# Tb927.7.7460 (hypothetical protein, conserved) in Trypanosoma brucei

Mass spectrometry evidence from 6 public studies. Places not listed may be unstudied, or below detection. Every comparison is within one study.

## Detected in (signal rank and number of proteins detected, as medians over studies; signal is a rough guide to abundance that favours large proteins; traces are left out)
* bloodstream form	rank 270 of 3900 (1 study)
* cultured cells	rank 320 of 3700 (4 studies, 280 to 450)

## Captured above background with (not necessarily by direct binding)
* eYFP-MVP1 pull-down vs untagged parental control, Triton X-100 low salt — anti-GFP pull-downs from procyclic-form Trypanosoma brucei brucei cells — 4.2-fold (n=3)